All-trans-retinol dehydrogenase [NAD(+)] ADH4 (Adh4) in Rattus norvegicus [Q64563]

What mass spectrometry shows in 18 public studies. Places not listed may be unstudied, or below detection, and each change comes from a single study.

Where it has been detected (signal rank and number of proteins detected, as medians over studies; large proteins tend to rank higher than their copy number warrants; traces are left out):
* trigeminal ganglion | #480 of 4800 (1 study)
* neurointermediate lobe of pituitary | #830 of 7000 (1 study)
* primary hepatocytes | #470 of 2200 (1 study)
* liver | #890 of 3000 (14 studies, middle half 620 to 1500)
* R28 cells | #1400 of 4200 (1 study)

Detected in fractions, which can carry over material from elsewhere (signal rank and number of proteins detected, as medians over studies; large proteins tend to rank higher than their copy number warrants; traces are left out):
* primary hepatocytes, culture medium | #50 of 720 (1 study)

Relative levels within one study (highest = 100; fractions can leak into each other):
* liver 100, testis 23

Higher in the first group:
* liver of rats | ZSF1 obese HFpEF vs WKY control | 1.6× (n=5)

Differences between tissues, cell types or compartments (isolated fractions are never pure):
* Rattus norvegicus | testis vs liver, both fresh frozen | quantified only in liver frozen (n=4)